Myelin transcription factor 1-like protein (Myt1l) in Mus musculus

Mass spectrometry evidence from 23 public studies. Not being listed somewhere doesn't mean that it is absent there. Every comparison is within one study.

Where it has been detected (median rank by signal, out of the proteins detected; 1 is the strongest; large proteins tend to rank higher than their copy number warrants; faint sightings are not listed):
primary neurons — #1800 of 9200 (1 study)
cortical neurons — #2300 of 6000 (5 studies, 980 to 4100)
cortical neurons (Mus musculus with West Nile virus) — #2100 of 4800 (1 study)
striatum — #3000 of 8800 (1 study)
cortical GFP-negative cells — #2900 of 4700 (1 study)
bEnd.3 cells — #3300 of 5600 (1 study)
brain — #4900 of 9400 (3 studies, 4600 to 5300)
spinal cord — #4200 of 6900 (1 study)
cerebral cortex — #5000 of 7500 (2 studies, 4300 to 5600)
hippocampus — #5500 of 8400 (1 study)

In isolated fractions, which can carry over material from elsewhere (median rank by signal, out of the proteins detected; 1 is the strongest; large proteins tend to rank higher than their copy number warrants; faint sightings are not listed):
forebrain excitatory neurons, nucleus — #240 of 2100 (1 study)
brain, pericentric heterochromatin — #690 of 2800 (1 study)

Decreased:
brain of C57BL/6J mice | 4 weeks vs 1 week of age | 2.5× (n=9)

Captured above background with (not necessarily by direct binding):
immunoprecipitates from brain hemispheres of newborn (P0) mice | anti-MYT1L pull-down vs IgG control, in wild-type mice | 37000× (n=3)
immunoprecipitates from brain hemispheres of newborn (P0) mice | anti-MYT1L pull-down vs IgG control, in heterozygous Myt1l mutant mice | 16000× (n=3)
immunoprecipitates from brain hemispheres of newborn (P0) mice | anti-MYT1L pull-down vs IgG control, in homozygous Myt1l mutant mice | 13000× (n=3)
BioID streptavidin pull-downs from cultured mouse cortical neurons | MECP2 BioID pull-down vs luciferase BioID control | 2.3× (n=3)

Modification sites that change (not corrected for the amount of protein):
S343 phosphorylation (P97500): cultured hippocampal neurons from mouse embryos (DIV21) | high KCl (56 mM, 5 min) vs low KCl (5.6 mM, 5 min) | 1.7× higher (n=4)
S343 phosphorylation (P97500): hippocampus of adult male C57BL/6N mice | pilocarpine-induced status epilepticus vs mock treatment, both 24 h after, diazepam given to both | 1.4× lower (n=4)
S928 phosphorylation (P97500): cultured hippocampal neurons from mouse embryos (DIV21) | high KCl (56 mM, 5 min) vs low KCl (5.6 mM, 5 min) | 1.9× higher (n=4)
T372 phosphorylation (P97500): cultured hippocampal neurons from mouse embryos (DIV21) | high KCl (56 mM, 5 min) vs low KCl (5.6 mM, 5 min) | 1.5× lower (n=4)